**Mpv17l2, Mpv17-like protein 2 in Mus musculus**

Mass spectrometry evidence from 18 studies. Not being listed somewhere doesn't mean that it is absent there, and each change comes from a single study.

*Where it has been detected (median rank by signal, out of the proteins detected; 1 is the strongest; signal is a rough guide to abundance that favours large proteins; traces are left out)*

• cardiomyocytes [rank 2200 of 5500 (1 study)]
• BV-2 cells [rank 2900 of 8100 (1 study)]
• spinal cord stem cell cultures [rank 3000 of 7700 (1 study)]
• brown adipose tissue [rank 2700 of 6100 (3 studies, 2600 to 3300)]
• adipose tissue [rank 2900 of 6500 (1 study)]
• NSC-34 cells [rank 3300 of 6300 (1 study)]
• embryonic stem cells [rank 3700 of 6300 (2 studies, 1800 to 5700)]
• liver [rank 4100 of 6500 (2 studies, 3400 to 4700)]
• N9 microglia [rank 4100 of 6300 (1 study)]
• cortical astrocytes [rank 4400 of 6500 (1 study)]
• IMG microglial cells [rank 5300 of 8300 (1 study)]
• subcutaneous adipose tissue [rank 5600 of 8700 (1 study)]
• colon [rank 5800 of 8800 (1 study)]
• visceral adipose tissue [rank 5900 of 8700 (1 study)]
• kidney [rank 6800 of 11000 (1 study)]

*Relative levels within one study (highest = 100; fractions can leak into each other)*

• BV-2 cells 100, cultured microglia 15, microglia 11

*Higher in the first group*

• B cells purified from lymph nodes of adult C57BL/6 mice | anti-CD40 (40 h) vs naive | quantified only in CD40 (n=3)
• immortalized adult-derived mouse microglial (IMG) cells | interleukin-4 (24 h) vs untreated, in Kdm5b knockout cells | 1.5-fold (n=3)
• back skin of adult mice | imiquimod with vehicle gel vs vehicle gel only | 2.7-fold (n=6)

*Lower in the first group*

• liver of mice | CDAHFD vs regular chow | 1.8-fold (n=6)